== Homo sapiens DYNLT4 – Dynein light chain Tctex-type 4 ==

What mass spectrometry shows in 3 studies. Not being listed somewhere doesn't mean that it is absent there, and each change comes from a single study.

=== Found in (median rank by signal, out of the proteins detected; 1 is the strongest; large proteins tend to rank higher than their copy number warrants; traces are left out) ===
nasal epithelium ALI culture — rank 960 of 4300 (1 study)
nasal epithelium ALI culture (Homo sapiens with Severe acute respiratory syndrome coronavirus 2) — rank 1100 of 4300 (1 study)
bronchoalveolar lavage fluid — rank 1400 of 4600 (1 study)

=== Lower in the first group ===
laser-microdissected epithelial cells from human fallopian tube lesions and high-grade serous carcinoma | STIL vs FOXJ1-negative epithelium | quantified only in FOXJ1 negative (n=8)
laser-microdissected epithelial cells from human fallopian tube lesions and high-grade serous carcinoma | invasive carcinoma vs FOXJ1-negative epithelium | quantified only in FOXJ1 negative (n=6)

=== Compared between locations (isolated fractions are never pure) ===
laser-microdissected epithelial cells from human fallopian tube lesions and high-grade serous carcinoma | FOXJ1-positive vs FOXJ1-negative epithelium | 3.6x higher (n=25)